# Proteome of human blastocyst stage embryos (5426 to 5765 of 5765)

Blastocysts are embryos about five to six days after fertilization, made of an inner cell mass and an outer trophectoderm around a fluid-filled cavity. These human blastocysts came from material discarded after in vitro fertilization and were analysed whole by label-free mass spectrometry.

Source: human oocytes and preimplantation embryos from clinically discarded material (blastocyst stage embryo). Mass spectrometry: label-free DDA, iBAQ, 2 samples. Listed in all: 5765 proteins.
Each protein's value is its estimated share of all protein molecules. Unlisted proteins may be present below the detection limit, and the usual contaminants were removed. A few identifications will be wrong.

rank,gene,protein,abundance (ppm),seen in
5426,OSCP1,Protein OSCP1,0.59,1/2
5427,WNK2,Serine/threonine-protein kinase WNK2,0.59,1/2
5428,SYVN1,E3 ubiquitin-protein ligase synoviolin,0.59,1/2
5429,TUB,Tubby protein homolog,0.59,1/2
5430,ZDHHC5,Palmitoyltransferase ZDHHC5,0.59,1/2
5431,FAM83D,Protein FAM83D,0.59,1/2
5432,KLRG2,Killer cell lectin-like receptor subfamily G member 2,0.59,1/2
5433,MICAL3,[F-actin]-monooxygenase MICAL3,0.58,1/2
5434,AP2A2,AP-2 complex subunit alpha-2,0.58,1/2
5435,ZNF451,E3 SUMO-protein ligase ZNF451,0.58,1/2
5436,MCM3AP,Germinal-center associated nuclear protein,0.58,2/2
5437,RBM19,Probable RNA-binding protein 19,0.58,2/2
5438,EXOG,"Nuclease EXOG, mitochondrial",0.58,1/2
5439,EHBP1,EH domain-binding protein 1,0.58,2/2
5440,BRWD1,Bromodomain and WD repeat-containing protein 1,0.58,2/2
5441,VPS13C,Intermembrane lipid transfer protein VPS13C,0.58,2/2
5442,TTYH3,Protein tweety homolog 3,0.57,1/2
5443,KAT6B,Histone acetyltransferase KAT6B,0.57,2/2
5444,FNDC3A,Fibronectin type-III domain-containing protein 3A,0.57,1/2
5445,FBXO30,F-box only protein 30,0.57,1/2
5446,ARHGAP21,Rho GTPase-activating protein 21,0.57,2/2
5447,AHNAK2,Protein AHNAK2,0.57,2/2
5448,TACC1,Transforming acidic coiled-coil-containing protein 1,0.56,1/2
5449,FGD3,"FYVE, RhoGEF and PH domain-containing protein 3",0.56,1/2
5450,KLHL15,Kelch-like protein 15,0.56,1/2
5451,WDR59,GATOR2 complex protein WDR59,0.56,2/2
5452,LEO1,RNA polymerase-associated protein LEO1,0.56,1/2
5453,PBX3,Pre-B-cell leukemia transcription factor 3,0.56,1/2
5454,SALL3,Sal-like protein 3,0.56,1/2
5455,DMXL2,DmX-like protein 2,0.56,1/2
5456,ADAMTS7,A disintegrin and metalloproteinase with thrombospondin motifs 7,0.56,1/2
5457,EP300,Histone acetyltransferase p300,0.55,1/2
5458,IWS1,Protein IWS1 homolog,0.55,1/2
5459,ABCC1,Multidrug resistance-associated protein 1,0.55,1/2
5460,ERC1,ELKS/Rab6-interacting/CAST family member 1,0.55,1/2
5461,HDAC5,Histone deacetylase 5,0.55,1/2
5462,MMS22L,Protein MMS22-like,0.55,1/2
5463,UPF2,Regulator of nonsense transcripts 2,0.55,2/2
5464,ZC3H13,Zinc finger CCCH domain-containing protein 13,0.55,1/2
5465,PCCA,"Propionyl-CoA carboxylase alpha chain, mitochondrial",0.55,1/2
5466,RAI14,Ankycorbin,0.54,1/2
5467,STRN,Striatin,0.54,1/2
5468,CBFA2T2,Protein CBFA2T2,0.54,1/2
5469,PHKA2,"Phosphorylase b kinase regulatory subunit alpha, liver isoform",0.54,1/2
5470,NPRL3,GATOR1 complex protein NPRL3,0.54,1/2
5471,HELZ2,3'-5' exoribonuclease HELZ2,0.54,2/2
5472,PIGG,"GPI ethanolamine phosphate transferase 2, catalytic subunit",0.54,1/2
5473,MYO18A,Unconventional myosin-XVIIIa,0.54,2/2
5474,SNAPC2,snRNA-activating protein complex subunit 2,0.53,1/2
5475,ARHGEF16,Rho guanine nucleotide exchange factor 16,0.53,1/2
5476,POLL,DNA polymerase lambda,0.53,1/2
5477,SCIN,Scinderin,0.53,1/2
5478,VIL1,Villin-1,0.53,1/2
5479,ZNF281,Zinc finger protein 281,0.53,1/2
5480,ZNF480,Zinc finger protein 480,0.53,1/2
5481,CCDC141,Coiled-coil domain-containing protein 141,0.53,1/2
5482,TNS1,Tensin-1,0.53,1/2
5483,HSPG2,Basement membrane-specific heparan sulfate proteoglycan core protein,0.53,2/2
5484,MICU1,"Calcium uptake protein 1, mitochondrial",0.52,1/2
5485,USP42,Ubiquitin carboxyl-terminal hydrolase 42,0.52,1/2
5486,PEG10,Retrotransposon-derived protein PEG10,0.52,1/2
5487,COG4,Conserved oligomeric Golgi complex subunit 4,0.52,1/2
5488,TONSL,Tonsoku-like protein,0.52,1/2
5489,FAM83H,Protein FAM83H,0.52,1/2
5490,PHKG2,"Phosphorylase b kinase gamma catalytic chain, liver/testis isoform",0.52,1/2
5491,POMGNT2,"Protein O-linked-mannose beta-1,4-N-acetylglucosaminyltransferase 2",0.51,1/2
5492,ATP9B,Probable phospholipid-transporting ATPase IIB,0.51,1/2
5493,CANT1,Soluble calcium-activated nucleotidase 1,0.51,1/2
5494,FOCAD,Focadhesin,0.51,1/2
5495,THAP12,52 kDa repressor of the inhibitor of the protein kinase,0.51,1/2
5496,PCNT,Pericentrin,0.51,2/2
5497,OSBPL6,Oxysterol-binding protein-related protein 6,0.51,2/2
5498,MAPKAPK5,MAP kinase-activated protein kinase 5,0.51,1/2
5499,NEDD4,E3 ubiquitin-protein ligase NEDD4,0.51,1/2
5500,TSEN2,tRNA-splicing endonuclease subunit Sen2,0.5,1/2
5501,PKDCC,Extracellular tyrosine-protein kinase PKDCC,0.5,1/2
5502,KNL1,Outer kinetochore KNL1 complex subunit KNL1,0.5,2/2
5503,ARSL,Arylsulfatase L,0.5,1/2
5504,VPS54,Vacuolar protein sorting-associated protein 54,0.5,1/2
5505,PTPN6,Tyrosine-protein phosphatase non-receptor type 6,0.5,1/2
5506,ZDBF2,DBF4-type zinc finger-containing protein 2,0.5,1/2
5507,ATG4B,Cysteine protease ATG4B,0.5,1/2
5508,FKRP,Ribitol 5-phosphate transferase FKRP,0.5,1/2
5509,TMEM129,E3 ubiquitin-protein ligase TM129,0.5,1/2
5510,NDST1,Bifunctional heparan sulfate N-deacetylase/N-sulfotransferase 1,0.5,1/2
5511,FANCA,Fanconi anemia group A protein,0.49,1/2
5512,HDAC1,Histone deacetylase 1,0.49,1/2
5513,OSBPL3,Oxysterol-binding protein-related protein 3,0.49,1/2
5514,TRMT2A,tRNA (uracil-5-)-methyltransferase homolog A,0.49,1/2
5515,CCDC88C,Protein Daple,0.49,2/2
5516,MAP7D3,MAP7 domain-containing protein 3,0.49,1/2
5517,PACS1,Phosphofurin acidic cluster sorting protein 1,0.49,1/2
5518,LRSAM1,E3 ubiquitin-protein ligase LRSAM1,0.48,1/2
5519,ARHGEF12,Rho guanine nucleotide exchange factor 12,0.48,1/2
5520,FAM193B,Protein FAM193B,0.48,1/2
5521,TTF1,Transcription termination factor 1,0.48,2/2
5522,GCC1,GRIP and coiled-coil domain-containing protein 1,0.48,1/2
5523,PCDHGA10/PCDHGA11,Protocadherin gamma-A10,0.48,1/2
5524,PAXBP1,PAX3- and PAX7-binding protein 1,0.48,1/2
5525,HACL1,2-hydroxyacyl-CoA lyase 1,0.48,1/2
5526,TTK,Dual specificity protein kinase TTK,0.47,1/2
5527,ACSS1,"Acetyl-coenzyme A synthetase 2-like, mitochondrial",0.47,1/2
5528,FYCO1,FYVE and coiled-coil domain-containing protein 1,0.47,1/2
5529,SAMD1,Sterile alpha motif domain-containing protein 1,0.47,1/2
5530,REPIN1,DNA-binding protein REPIN1,0.47,1/2
5531,FAM120A,Constitutive coactivator of PPAR-gamma-like protein 1,0.47,1/2
5532,PDE9A,"High affinity cGMP-specific 3',5'-cyclic phosphodiesterase 9A",0.47,1/2
5533,R3HCC1L,Coiled-coil domain-containing protein R3HCC1L,0.47,1/2
5534,TXNDC11,Thioredoxin domain-containing protein 11,0.47,1/2
5535,PPIP5K2,Inositol hexakisphosphate and diphosphoinositol-pentakisphosphate kinase 2,0.47,2/2
5536,AGPAT4,1-acyl-sn-glycerol-3-phosphate acyltransferase delta,0.47,1/2
5537,REST,RE1-silencing transcription factor,0.46,1/2
5538,YEATS2,YEATS domain-containing protein 2,0.46,1/2
5539,HLCS,Biotin--protein ligase,0.46,1/2
5540,FBXL18,F-box/LRR-repeat protein 18,0.46,1/2
5541,RPP40,Ribonuclease P protein subunit p40,0.46,1/2
5542,EXD2,Exonuclease 3'-5' domain-containing protein 2,0.45,1/2
5543,DUS3L,tRNA-dihydrouridine(47) synthase [NAD(P)(+)]-like,0.45,1/2
5544,KDM4B,Lysine-specific demethylase 4B,0.45,1/2
5545,IPMK,Inositol polyphosphate multikinase,0.45,1/2
5546,ALG13,UDP-N-acetylglucosamine transferase subunit ALG13,0.45,1/2
5547,CYP4X1,Cytochrome P450 4X1,0.45,1/2
5548,COG8,Conserved oligomeric Golgi complex subunit 8,0.45,1/2
5549,CDCA2,Cell division cycle-associated protein 2,0.45,1/2
5550,FAM120B,Constitutive coactivator of peroxisome proliferator-activated receptor gamma,0.45,1/2
5551,CLSTN3,Calsyntenin-3,0.44,1/2
5552,PRKAA1,5'-AMP-activated protein kinase catalytic subunit alpha-1,0.44,1/2
5553,BLTP3A,Bridge-like lipid transfer protein family member 3A,0.44,1/2
5554,PNMA3,Paraneoplastic antigen Ma3,0.44,1/2
5555,PPFIA1,Liprin-alpha-1,0.44,1/2
5556,WWC1,Protein KIBRA,0.44,1/2
5557,ANKS1A,Ankyrin repeat and SAM domain-containing protein 1A,0.44,1/2
5558,BAIAP2,BAR/IMD domain-containing adapter protein 2,0.44,1/2
5559,TRIM2,Tripartite motif-containing protein 2,0.44,1/2
5560,NSMAF,Protein FAN,0.43,2/2
5561,FBXO3,F-box only protein 3,0.43,1/2
5562,DZIP3,E3 ubiquitin-protein ligase DZIP3,0.43,1/2
5563,ACVR1,Activin receptor type-1,0.43,1/2
5564,RIMS2,Regulating synaptic membrane exocytosis protein 2,0.43,1/2
5565,CAMKK2,Calcium/calmodulin-dependent protein kinase kinase 2,0.43,1/2
5566,DPH2,2-(3-amino-3-carboxypropyl)histidine synthase subunit 2,0.43,1/2
5567,NCBP3,Nuclear cap-binding protein subunit 3,0.43,1/2
5568,SLC4A7,Sodium bicarbonate cotransporter 3,0.43,1/2
5569,SMARCC2,SWI/SNF complex subunit SMARCC2,0.42,1/2
5570,NAB1,NGFI-A-binding protein 1,0.42,1/2
5571,TLK1,Serine/threonine-protein kinase tousled-like 1,0.42,1/2
5572,ASTN2,Astrotactin-2,0.42,1/2
5573,URB2,Unhealthy ribosome biogenesis protein 2 homolog,0.42,2/2
5574,PRR14L,Protein PRR14L,0.42,2/2
5575,ZSCAN29,Zinc finger and SCAN domain-containing protein 29,0.42,1/2
5576,UNC45B,Protein unc-45 homolog B,0.42,1/2
5577,C1GALT1,Glycoprotein-N-acetylgalactosamine 3-beta-galactosyltransferase 1,0.42,1/2
5578,ZC3H7A,Zinc finger CCCH domain-containing protein 7A,0.42,1/2
5579,LRP4,Low-density lipoprotein receptor-related protein 4,0.41,1/2
5580,SHB,SH2 domain-containing adapter protein B,0.41,1/2
5581,ZNF696,Zinc finger protein 696,0.41,1/2
5582,GTPBP2,GTP-binding protein 2,0.41,1/2
5583,LRCH3,DISP complex protein LRCH3,0.41,1/2
5584,UBASH3B,Ubiquitin-associated and SH3 domain-containing protein B,0.41,1/2
5585,KLHL8,Kelch-like protein 8,0.41,1/2
5586,PTPN14,Tyrosine-protein phosphatase non-receptor type 14,0.41,1/2
5587,KANSL3,KAT8 regulatory NSL complex subunit 3,0.41,1/2
5588,ADGRE5,Adhesion G protein-coupled receptor E5,0.4,1/2
5589,ANK3,Ankyrin-3,0.4,2/2
5590,PRDM10,PR domain zinc finger protein 10,0.4,1/2
5591,NRCAM,Neuronal cell adhesion molecule,0.4,1/2
5592,CAMSAP1,Calmodulin-regulated spectrin-associated protein 1,0.4,1/2
5593,PPP6R1,Serine/threonine-protein phosphatase 6 regulatory subunit 1,0.4,1/2
5594,CARD10,Caspase recruitment domain-containing protein 10,0.4,1/2
5595,CACNA1H,Voltage-dependent T-type calcium channel subunit alpha-1H,0.4,1/2
5596,TTC21B,Tetratricopeptide repeat protein 21B,0.39,1/2
5597,ANKRD27,Ankyrin repeat domain-containing protein 27,0.39,1/2
5598,CNKSR1,Connector enhancer of kinase suppressor of ras 1,0.39,1/2
5599,KIFAP3,Kinesin-associated protein 3,0.39,1/2
5600,ANKS6,Ankyrin repeat and SAM domain-containing protein 6,0.39,1/2
5601,ESPNL,Espin-like protein,0.39,1/2
5602,ACE,Angiotensin-converting enzyme,0.39,1/2
5603,MAP3K21,Mitogen-activated protein kinase kinase kinase 21,0.39,1/2
5604,MEIOC,Meiosis-specific coiled-coil domain-containing protein MEIOC,0.39,1/2
5605,SCAPER,S phase cyclin A-associated protein in the endoplasmic reticulum,0.39,1/2
5606,CHST14,Carbohydrate sulfotransferase 14,0.39,1/2
5607,TMCO3,Transmembrane and coiled-coil domain-containing protein 3,0.39,1/2
5608,ZDHHC17,Palmitoyltransferase ZDHHC17,0.39,1/2
5609,GALNT10,Polypeptide N-acetylgalactosaminyltransferase 10,0.38,1/2
5610,CEP128,Centrosomal protein of 128 kDa,0.38,2/2
5611,LATS1,Serine/threonine-protein kinase LATS1,0.38,1/2
5612,ACTR5,Actin-related protein 5,0.38,1/2
5613,PLEKHG3,Pleckstrin homology domain-containing family G member 3,0.37,1/2
5614,CCDC136,Coiled-coil domain-containing protein 136,0.37,1/2
5615,SPRYD3,SPRY domain-containing protein 3,0.37,1/2
5616,CCDC77,Coiled-coil domain-containing protein 77,0.37,1/2
5617,CHEK2,Serine/threonine-protein kinase Chk2,0.37,1/2
5618,MTHFR,Methylenetetrahydrofolate reductase (NADPH),0.37,1/2
5619,ACOX3,Peroxisomal acyl-coenzyme A oxidase 3,0.37,1/2
5620,DENND4B,DENN domain-containing protein 4B,0.37,1/2
5621,LIMCH1,LIM and calponin homology domains-containing protein 1,0.36,1/2
5622,ODAD2,Outer dynein arm-docking complex subunit 2,0.36,1/2
5623,SNRK,SNF-related serine/threonine-protein kinase,0.36,1/2
5624,EPG5,Ectopic P granules protein 5 homolog,0.36,1/2
5625,PALLD,Palladin,0.36,1/2
5626,SKIL,Ski-like protein,0.36,1/2
5627,CLPTM1,Putative lipid scramblase CLPTM1,0.36,1/2
5628,G2E3,G2/M phase-specific E3 ubiquitin-protein ligase,0.36,1/2
5629,ZSCAN32,Zinc finger and SCAN domain-containing protein 32,0.35,1/2
5630,VAV2,Guanine nucleotide exchange factor VAV2,0.35,1/2
5631,GALNT14,Polypeptide N-acetylgalactosaminyltransferase 14,0.35,1/2
5632,NSD1,"Histone-lysine N-methyltransferase, H3 lysine-36 specific",0.35,2/2
5633,KIAA0930,Uncharacterized protein KIAA0930,0.35,1/2
5634,HERC5,E3 ISG15--protein ligase HERC5,0.35,1/2
5635,FBN3,Fibrillin-3,0.35,1/2
5636,NRP2,Neuropilin-2,0.35,1/2
5637,INF2,Inverted formin-2,0.35,1/2
5638,EIF4G3,Eukaryotic translation initiation factor 4 gamma 3,0.35,1/2
5639,PARP14,Protein mono-ADP-ribosyltransferase PARP14,0.35,2/2
5640,MAST3,Microtubule-associated serine/threonine-protein kinase 3,0.35,1/2
5641,FKBP15,FK506-binding protein 15,0.35,1/2
5642,CUL4B,Cullin-4B,0.34,1/2
5643,WIZ,Protein Wiz,0.34,1/2
5644,MALT1,Mucosa-associated lymphoid tissue lymphoma translocation protein 1,0.34,1/2
5645,ITSN2,Intersectin-2,0.34,1/2
5646,SIRT2,NAD-dependent protein deacetylase sirtuin-2,0.34,1/2
5647,CIZ1,Cip1-interacting zinc finger protein,0.34,1/2
5648,ERBB2,Receptor tyrosine-protein kinase erbB-2,0.34,1/2
5649,NBAS,NBAS subunit of NRZ tethering complex,0.34,1/2
5650,MTMR8,"Phosphatidylinositol-3,5-bisphosphate 3-phosphatase MTMR8",0.34,1/2
5651,USP31,Ubiquitin carboxyl-terminal hydrolase 31,0.34,1/2
5652,ESYT3,Extended synaptotagmin-3,0.34,1/2
5653,ZER1,Protein zer-1 homolog,0.34,1/2
5654,TUBGCP5,Gamma-tubulin complex component 5,0.33,1/2
5655,KRIT1,Krev interaction trapped protein 1,0.33,1/2
5656,ZNF460,Zinc finger protein 460,0.33,1/2
5657,PRRT3,Proline-rich transmembrane protein 3,0.33,1/2
5658,TAB3,TGF-beta-activated kinase 1 and MAP3K7-binding protein 3,0.33,1/2
5659,NR2C2,Nuclear receptor subfamily 2 group C member 2,0.33,1/2
5660,AFG1L,AFG1-like ATPase,0.33,1/2
5661,FRYL,Protein furry homolog-like,0.33,1/2
5662,ATP11A,Phospholipid-transporting ATPase IH,0.33,1/2
5663,ZNF518A,Zinc finger protein 518A,0.32,1/2
5664,TRIM56,E3 ubiquitin-protein ligase TRIM56,0.32,1/2
5665,ATE1,Arginyl-tRNA--protein transferase 1,0.32,1/2
5666,OFD1,Centriole and centriolar satellite protein OFD1,0.32,1/2
5667,DOP1A,Protein DOP1A,0.32,1/2
5668,JCAD,Junctional cadherin 5-associated protein,0.32,1/2
5669,BTN2A1/BTN2A2,Butyrophilin subfamily 2 member A1,0.32,1/2
5670,TAF6,Transcription initiation factor TFIID subunit 6,0.32,1/2
5671,PTPRZ1,Receptor-type tyrosine-protein phosphatase zeta,0.31,1/2
5672,FRY,Protein furry homolog,0.31,1/2
5673,TBC1D2B,TBC1 domain family member 2B,0.31,1/2
5674,FNIP1,Folliculin-interacting protein 1,0.31,1/2
5675,RETSAT,"All-trans-retinol 13,14-reductase",0.31,1/2
5676,DDX60,Probable ATP-dependent RNA helicase DDX60,0.31,1/2
5677,PPP1R12B,Protein phosphatase 1 regulatory subunit 12B,0.31,1/2
5678,FBXW8,F-box/WD repeat-containing protein 8,0.31,1/2
5679,COBLL1,Cordon-bleu protein-like 1,0.31,1/2
5680,VPS51,Vacuolar protein sorting-associated protein 51 homolog,0.31,1/2
5681,ZNF217,Zinc finger protein 217,0.3,1/2
5682,INO80,Chromatin-remodeling ATPase INO80,0.3,2/2
5683,NACC1,Nucleus accumbens-associated protein 1,0.3,1/2
5684,ITGAV,Integrin alpha-V,0.3,1/2
5685,VPS39,Vam6/Vps39-like protein,0.3,1/2
5686,LRFN3,Leucine-rich repeat and fibronectin type-III domain-containing protein 3,0.3,1/2
5687,ETAA1,Ewing's tumor-associated antigen 1,0.29,1/2
5688,CNNM3,Metal transporter CNNM3,0.29,1/2
5689,SOWAHC,Ankyrin repeat domain-containing protein SOWAHC,0.29,1/2
5690,PHKA1,"Phosphorylase b kinase regulatory subunit alpha, skeletal muscle isoform",0.29,1/2
5691,LZTS3,Leucine zipper putative tumor suppressor 3,0.29,1/2
5692,ZRANB3,DNA annealing helicase and endonuclease ZRANB3,0.29,1/2
5693,HTT,Huntingtin,0.28,1/2
5694,LAMA5,Laminin subunit alpha-5,0.28,2/2
5695,ZNF644,Zinc finger protein 644,0.28,1/2
5696,SMYD4,Protein-lysine N-methyltransferase SMYD4,0.28,1/2
5697,TIAM1,Rho guanine nucleotide exchange factor TIAM1,0.28,1/2
5698,CC2D1B,Coiled-coil and C2 domain-containing protein 1B,0.28,1/2
5699,GLI2,Zinc finger protein GLI2,0.28,1/2
5700,TUT7,Terminal uridylyltransferase 7,0.28,1/2
5701,CCDC186,Coiled-coil domain-containing protein 186,0.28,1/2
5702,NEO1,Neogenin,0.27,1/2
5703,STIM1,Stromal interaction molecule 1,0.27,1/2
5704,KIDINS220,Kinase D-interacting substrate of 220 kDa,0.26,1/2
5705,MYO9A,Unconventional myosin-IXa,0.26,1/2
5706,KAT7,Histone acetyltransferase KAT7,0.25,1/2
5707,FBN2,Fibrillin-2,0.25,1/2
5708,TTC17,Tetratricopeptide repeat protein 17,0.25,1/2
5709,SCAF11,Protein SCAF11,0.25,1/2
5710,BLTP2,Bridge-like lipid transfer protein family member 2,0.25,1/2
5711,NPHP4,Nephrocystin-4,0.25,1/2
5712,NEK4,Serine/threonine-protein kinase Nek4,0.25,1/2
5713,XYLB,Xylulose kinase,0.25,1/2
5714,ADA2,Adenosine deaminase 2,0.24,1/2
5715,SMG5,Nonsense-mediated mRNA decay factor SMG5,0.24,1/2
5716,PTPRK,Receptor-type tyrosine-protein phosphatase kappa,0.24,1/2
5717,DICER1,Endoribonuclease Dicer,0.24,1/2
5718,TOP3B,DNA topoisomerase 3-beta-1,0.23,2/2
5719,BPTF,Nucleosome-remodeling factor subunit BPTF,0.23,2/2
5720,ENPP1,Ectonucleotide pyrophosphatase/phosphodiesterase family member 1,0.23,1/2
5721,INCENP,Inner centromere protein,0.23,1/2
5722,ZC3H6,Zinc finger CCCH domain-containing protein 6,0.23,1/2
5723,SEC31A,Protein transport protein Sec31A,0.23,1/2
5724,STXBP4,Syntaxin-binding protein 4,0.23,1/2
5725,ZFYVE16,Zinc finger FYVE domain-containing protein 16,0.23,1/2
5726,TET3,Methylcytosine dioxygenase TET3,0.22,1/2
5727,MKLN1,Muskelin,0.22,1/2
5728,PAAT,ATPase PAAT,0.21,1/2
5729,GEN1,Flap endonuclease GEN homolog 1,0.21,1/2
5730,ZNF431,Zinc finger protein 431,0.21,1/2
5731,KIF15,Kinesin-like protein KIF15,0.21,1/2
5732,IGSF3,Immunoglobulin superfamily member 3,0.2,1/2
5733,PTPN9,Tyrosine-protein phosphatase non-receptor type 9,0.2,1/2
5734,MAGI3,"Membrane-associated guanylate kinase, WW and PDZ domain-containing protein 3",0.2,1/2
5735,NSD3,Histone-lysine N-methyltransferase NSD3,0.2,1/2
5736,MIA2,Melanoma inhibitory activity protein 2,0.19,1/2
5737,TAF1/TAF1L,Transcription initiation factor TFIID subunit 1,0.18,1/2
5738,MAST2,Microtubule-associated serine/threonine-protein kinase 2,0.18,1/2
5739,CAPN15,Calpain-15,0.18,1/2
5740,ARHGEF11,Rho guanine nucleotide exchange factor 11,0.17,1/2
5741,KDM5A,Lysine-specific demethylase 5A,0.17,1/2
5742,TTI1,TELO2-interacting protein 1 homolog,0.17,1/2
5743,DOCK6,Dedicator of cytokinesis protein 6,0.17,1/2
5744,ZBTB1,Zinc finger and BTB domain-containing protein 1,0.17,1/2
5745,RFC1,Replication factor C subunit 1,0.16,1/2
5746,COL1A1,Collagen alpha-1(I) chain,0.16,1/2
5747,CDKAL1,Threonylcarbamoyladenosine tRNA methylthiotransferase,0.15,1/2
5748,CEP164,Centrosomal protein of 164 kDa,0.15,1/2
5749,DHX16,Pre-mRNA-splicing factor ATP-dependent RNA helicase DHX16,0.15,1/2
5750,ZNF592,Zinc finger protein 592,0.14,1/2
5751,CHD6,Chromodomain-helicase-DNA-binding protein 6,0.13,1/2
5752,TRIOBP,TRIO and F-actin-binding protein,0.13,1/2
5753,CEP192,Centrosomal protein of 192 kDa,0.12,1/2
5754,ITPR2,"Inositol 1,4,5-trisphosphate-gated calcium channel ITPR2",0.12,1/2
5755,DCHS1,Protocadherin-16,0.12,1/2
5756,FBN1,Fibrillin-1,0.12,1/2
5757,RYR2,Ryanodine receptor 2,0.12,1/2
5758,PARG,Poly(ADP-ribose) glycohydrolase,0.12,1/2
5759,CSPG4,Chondroitin sulfate proteoglycan 4,0.11,1/2
5760,AGRN,Agrin,0.1,1/2
5761,CRB2,Protein crumbs homolog 2,0.1,1/2
5762,CDC42BPG,Serine/threonine-protein kinase MRCK gamma,0.093,1/2
5763,REV1,DNA repair protein REV1,0.086,1/2
5764,KMT2A,Histone-lysine N-methyltransferase 2A,0.084,1/2
5765,APC,Adenomatous polyposis coli protein,0.078,1/2